## Danio rerio Regulatory-associated protein of mTOR (rptor)

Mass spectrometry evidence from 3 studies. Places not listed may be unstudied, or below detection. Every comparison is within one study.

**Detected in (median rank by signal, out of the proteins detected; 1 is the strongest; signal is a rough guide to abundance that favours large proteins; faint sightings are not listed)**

  PAC2 cells; rank 3600 of 6400 (1 study)
  liver; rank 3300 of 5200 (1 study)
  embryo; rank 4000 of 7700 (1 study)

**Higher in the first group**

  day 18 (early stationary phase) vs day 7 (mid-exponential phase) [zebrafish PAC2 embryonic cell line cultured cells]: 1.6x (n=3)